# Oryza sativa Nicotianamine aminotransferase A (Os02g0302700)

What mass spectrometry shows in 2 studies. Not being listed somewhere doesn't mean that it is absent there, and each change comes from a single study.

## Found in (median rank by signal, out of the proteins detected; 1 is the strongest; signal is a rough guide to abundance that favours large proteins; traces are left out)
  leaf | rank 2600 of 7700 (2 studies, 1500 to 3600)
  seed | rank 3100 of 6000 (1 study)

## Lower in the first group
  150 mM NaCl (12 h) vs untreated [leaves of two-week-old hydroponically grown rice plants]: 1.8-fold (n=3)

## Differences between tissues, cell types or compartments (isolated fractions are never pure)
  seed vs leaf [Oryza sativa]: 2.9-fold lower (n=3)